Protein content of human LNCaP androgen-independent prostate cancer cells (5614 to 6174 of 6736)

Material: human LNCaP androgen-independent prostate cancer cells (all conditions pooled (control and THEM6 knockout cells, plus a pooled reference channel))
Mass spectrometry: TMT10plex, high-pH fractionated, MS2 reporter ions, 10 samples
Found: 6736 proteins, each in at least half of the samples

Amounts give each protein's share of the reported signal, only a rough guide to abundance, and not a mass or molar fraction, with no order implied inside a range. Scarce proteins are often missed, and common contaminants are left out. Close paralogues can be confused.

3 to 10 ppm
ABCA3
ABCD4
ACTR3B/ACTR3C
ACTR8
ADAM17
ADAT3
AFG1L
AHDC1
AJUBA
AKR1C3/AKR1C1/AKR1C2/…
ALG5
AMD1
AMFR
ANAPC10
ANKEF1
ANKIB1
ANKRD13D
ANKRD40
APLP2
ARHGAP21
ARL6IP1
ARL8A
ARMCX5
ARNT
ARPP19
ARSD
ASF1B
ASTE1
ATF7IP
ATM
ATP13A3
ATP6V1G1
ATRIP
AUP1
AVL9
AZGP1
B4GALT4
BAG4
BAHD1
BBLN
BBS1
BBX
BCAS3
BCL2L13
BCL2L2
BCOR
BMP2K
BRD9
BRIP1
BRPF1
BTD
BUB1
C2orf76
C5orf22
CADPS2
CAMK2D
CAPS
CBLL1
CCDC167
CCND1
CCNL2
CDC42BPG
CDC6
CDK5RAP1
CENPU
CENPX
CEP44
CEP55
CEP76
CHCHD5
CHD1L
CHML
CHST14
CHTF8
CINP
CKS2
CLCN7
CLDND1
CLGN
CLIP2
CLSPN
CNEP1R1
CNST
CNTN3
COMMD1
CPE
CPSF4
CSNK1E
DAGLB
DDX39B
DEGS1
DEGS2
DIS3L
DMAC1
DNAJB9
DOT1L
DTL
DTWD1
DYNC2I2
EFNB1
EFNB2
EGFL7
ELP4
ENTPD6
ERCC5
ERN1
ETFRF1
EXOG
EXOSC4
FAAP100
FAM117A
FAM241A
FAM89A
FBH1
FBXO21
FBXO3
FBXW11/BTRC
FBXW2
FGD4
FGGY
FIZ1
FKBP14
FKBPL
FOXJ2
FOXP1
GAGE12J/GAGE12F/GAGE2E/…
GALNT10
GALNT4
GAN
GAS6
GATA2
GATD1
GCSH
GEMIN2
GEMIN6
GFER
GLB1L2
GNG10/DNAJC25
GPATCH2
GTPBP6
HAGHL
HCFC2
HDAC5
HDAC8
HMG20A
ICOSLG
ID1
IFIT5
IFT22
IFT25
IKBKB
INO80B
INO80E
INPP5F
INTS6
IQCB1
ITPKC
JAKMIP1
KAT6A
KATNA1
KATNB1
KCMF1
KCNAB2
KDM5B
KIRREL1
KLHL11
KLHL22
KLHL42
KMT2B
KNSTRN
LETMD1
LIG4
LPGAT1
LRP5/LRP6
LRR1
LRRC45
LRRC8A
LYSMD3
LZTR1
MADD
MAEA
MAP3K2
MARF1
MDM4
MED11
MED20
MED26
MED29
METTL15
METTL17
METTL18
MEX3D
MICAL2
MICU2
MINDY4
MKNK1
MLF1
MLPH
MLXIP
MMTAG2
MON1A
MPLKIP
MPV17
MPV17L
MPV17L2
MPZL1
MRM2
MRPL35
MRPS24
MSL2
MSL3
MSX2/MSX1
MT-ND1
MTCL1
MTFR1L
MTMR14
MTNAP1
MYEF2
MYORG
MYSM1
NAGPA
NAV1
NCK2
NDRG1
NEB
NECTIN3
NEDD9
NEURL4
NFATC2IP
NFYB
NPRL2
NR2C2
NRBP1
NUBPL
OARD1
OPHN1
ORAI1
ORC1
OTUD6B
OVOL2/OVOL1
PAIP2B
PANK3
PARS2
PCGF1
PDK2
PEX6
PHACTR2
PHC1
PHF14
PHF23
PI4K2B
PIGW
PIKFYVE
PIP4P2
PLD2
PLEKHH3
PLXNA1
PNPLA4
POFUT1
POGLUT1
POMGNT1
POMGNT2
PPP1R12C
PPP1R14B
PPP1R3D
PRELID3B
PRKAB1
PRKAR1B
PRKD2
PROS1
PRR15L
PTPN9
PUDP
PWWP2A
RAB27A
RAB4B
RAD51C
RB1CC1
RBAK
RBCK1
RBM24/RBM38
RBPJ
RC3H1
RCC1L
RELB
RFX3
RFXAP
RHOU
RMI1
RNF11
RNF139
RNF169
RNF220
RNF41
RPS27L
RSBN1
RTL8C/RTL8B/RTL8A
RUBCN
RUFY2
RUFY3
SCD5
SCFD2
SEC14L1
SEC14L2
SEC22A
SECISBP2
SELENOS
SENP8
SERINC3
SERP1/SERP2
SESN1
SFXN5
SH3RF1
SHKBP1
SIRT3
SIRT5
SLC25A15
SLC25A23
SLC39A14
SLX4
SMAD3
SMARCD3
SMCR8
SNAPC1
SNAPC4
SPTLC3
SS18L2
ST7/ST7L
STARD13
STARD3
STXBP4
SZT2
TAB3
TAF3
TANGO2
TBC1D24
TBX1
TCEANC2
TCF3
TCIRG1
TDRD7
TDRP
TEX2
TFAP4
TGFBR3
THAP11
TIMM17A
TIMM17B
TLCD4
TMED3
TMEM41A
TMEM63A
TMEM68
TNFAIP8
TNK2
TOMM22
TOP3B
TP53BP2
TRAF3
TRAF3IP1
TREX1
TRIM11
TRIO
TRIP10
TRPS1
TSC22D2
TTC12
TTC13
TYW3
UBAP1
UBE2E1
ULK1
UPRT
URI1
USP20
USP36
UVRAG
VHL
VPS26C
VPS37A
VPS8
VWA8
WASF1
WDR54
WDR59
WDR83
WEE1
WNK3
XRCC4
YY1AP1
ZBTB3
ZBTB7A
ZBTB8OS
ZC3H10
ZDHHC17
ZDHHC3
ZDHHC4
ZFHX3
ZFP36L1
ZFX/ZFY
ZKSCAN7
ZNF16
ZNF285
ZNF428
ZNF451
ZNF518B
ZNF581/TMEM250
ZNF593
ZNF639
ZNF703

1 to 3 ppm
ADCY9
AFMID
ALKBH6
ALOX15
ANKRD27
ANO6
ARHGAP44
ARHGEF10L
ARHGEF19
ASNSD1
BAD
BAZ2B
BLTP3A
BORCS6
BRME1
BRMS1L
BTBD9
CAMKK2
CASKIN2
CCDC102A
CCNB1
CDCA5
CDKN2A/CDKN2B
CENPM
CISD3
CRAMP1
CYP2U1
CYRIA
CYTH3/CYTH1/CYTH2
DAB1
DCP1B
DENND11
DENND4A
DGAT1
DHX32
DROSHA
E2F4
ELAVL2/ELAVL4
ELF1
EMC9
ENOSF1
EXO1
EYA3
FAM117B
FAM210A
FAM234A
FAM83F
FBXL4
FCHO2
FHL3
FNDC3B
GAS2L1
GBP6
GLRX
GNPNAT1
GPALPP1
HINT3
HSPB8
IFT57
ILRUN
ISCA1
KAT14
KCTD21/KCTD1
KIAA0586
KLHL26
KLHL7
LARP1B
LRFN1
LRIG2
LRP1
MAML1
MAP3K4
MCC
MCCC1
MCRIP2
MEAK7
MGA
MIB1
MIER3
MTFMT
MTMR10
MUTYH
NAA38
NAALAD2
NANP
NCOA7
NECTIN2
NEDD4
NOTCH2
OAS1
OGFOD3
OSBPL5
PEF1
PLPP1
POLR2K
PPP1R37
PRDM10
PTBP3
PUS10
R3HDM1
RAD51B
RADX
RBM41
RCAN1
RETREG2
RGP1
RTTN
SCMH1
SENP7
SIPA1
SLC25A44
SLC25A46
SLC27A6
SMAD2
SMG8
SPHK1
SRC
STK32C
TBC1D9
TIMM8A
TK2
TMEM132A
TMEM161B
TMEM181
TMEM237
TMEM248
TMEM53
TMUB1
TNRC18
TNRC6A
TP53
TRIM41
TSSC4
TTC7B
TUBE1
UBIAD1
WASF2
WDR62
WRAP73
YOD1
ZFAND6
ZFP37
ZHX3
ZNF317
ZNF324/ZNF324B
ZNF407
ZNF511
ZNF524
ZNF740
ZNF772
ZXDC